## ARL4A, ADP-ribosylation factor-like protein 4A in Homo sapiens [P40617]

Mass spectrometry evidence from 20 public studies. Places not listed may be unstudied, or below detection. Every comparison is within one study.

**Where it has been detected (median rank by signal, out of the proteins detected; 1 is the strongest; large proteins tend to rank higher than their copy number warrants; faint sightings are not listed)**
bone marrow reticulocytes	#830 of 1700 (1 study)
sperm	#2300 of 5000 (4 studies, 1100 to 2900)
K562 cells	#4200 of 7700 (3 studies, 4200 to 5400)
cultured breast cell line	#4500 of 6900 (1 study)
H460 cells	#4600 of 6500 (1 study)

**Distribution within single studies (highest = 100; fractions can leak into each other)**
MDA-MB-157 cells 100, CAL-51 cells 96, MCF7 cells 86, BT-20 cells 79, down to T47D cells 38
bone marrow reticulocytes 100

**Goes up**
FACS-sorted erythroid cells from in vitro differentiation of human CD34+ hematopoietic stem and progenitor cells; polychromatophilic stage vs late basophilic stage: 3.4x (n=4)
FACS-sorted erythroid cells from in vitro differentiation of human CD34+ hematopoietic stem and progenitor cells; orthochromatic stage vs polychromatophilic stage: 6.9x (n=4)
patient-derived GNS166 glioma stem cells cultured as adherent neural stem cell cultures; 5 µM FRB44 vs untreated: 3.1x (n=4)
patient-derived GNS166 glioma stem cells cultured as adherent neural stem cell cultures; 5 µM FRB56 vs untreated: 4.4x (n=4)
human HCC827 lung adenocarcinoma cells; gefitinib-resistant HCC827/GR vs parental HCC827: 3.4x (n=3)
human IMR90 lung fibroblasts; 8 uM Bortezomib (4 h) vs untreated, proliferative cells: quantified only in Prolif. + Bortezomib (n=4)

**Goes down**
human HCT116 cells with auxin-inducible degron-tagged UPF1; auxin-induced UPF1 depletion (15 h) vs DMSO: 1.8x (n=5)
human HCT116 cells with auxin-inducible degron-tagged UPF1; auxin-induced UPF1 depletion (18 h) vs DMSO: 2.1x (n=5)
human HCT116 cells with auxin-inducible degron-tagged UPF1; auxin-induced UPF1 depletion (24 h) vs DMSO: 1.6x (n=4)
human induced pluripotent stem cells differentiated into keratinocytes in culture; day 17 of differentiation vs day 0: 3.6x (n=5)
lysosomes isolated by Lyso-IP from human K562 CRISPRi cells (total lysosomal extract); ATP6V1E1 knockdown vs non-targeting control: 1.5x (n=3)
human PC3 cells; compound T (48 h) vs DMSO: 2x (n=3)
human U251 glioblastoma cells under continuous temozolomide treatment; temozolomide for 3 days vs untreated: 1.6x (n=5)